Importin subunit alpha-6 (Kpna5) in Rattus norvegicus [Q56R16]

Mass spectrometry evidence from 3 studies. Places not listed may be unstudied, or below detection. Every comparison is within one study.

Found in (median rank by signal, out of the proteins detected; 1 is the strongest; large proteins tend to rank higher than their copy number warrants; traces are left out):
• medial amygdala	no. 2000 of 4500 (1 study)
• glomerulus	no. 3200 of 6200 (1 study)

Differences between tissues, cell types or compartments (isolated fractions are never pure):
• nucleus vs total lysate [Rattus norvegicus INS-1E cells]: 9.2x higher (n=3)
• tubules vs glomeruli, after ex vivo perifusion [Rattus norvegicus]: 4.4x lower (n=3)